## Mkk4 (MAP kinase kinase 4, isoform A), Drosophila melanogaster

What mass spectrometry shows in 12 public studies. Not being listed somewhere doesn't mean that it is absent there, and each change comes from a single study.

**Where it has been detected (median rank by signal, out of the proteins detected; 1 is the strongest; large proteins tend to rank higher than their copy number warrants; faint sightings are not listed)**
head [no. 1700 of 5300 (3 studies, 1400 to 2100)]
S2 cells (Drosophila melanogaster with Cricket paralysis virus) [no. 840 of 1400 (1 study)]
S2 cells [no. 850 of 1400 (1 study)]
S2R+ cells [no. 1800 of 4200 (1 study)]
midgut [no. 1600 of 2400 (1 study)]
testis [no. 2600 of 5700 (1 study)]
prepupa [no. 3100 of 6900 (1 study)]
whole body [no. 2800 of 4900 (2 studies, 2100 to 3400)]

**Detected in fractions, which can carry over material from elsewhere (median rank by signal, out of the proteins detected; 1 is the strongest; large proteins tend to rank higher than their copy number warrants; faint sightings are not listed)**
S2 cells, lipid droplets [no. 520 of 4100 (1 study)]
L2-4 cells, soluble nuclear extract [no. 840 of 3800 (1 study)]

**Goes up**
POLγ exonuclease-deficient mtDNA mutator vs tamas wild-type control, in whole third instar Drosophila melanogaster larvae: 1.5× (n=4)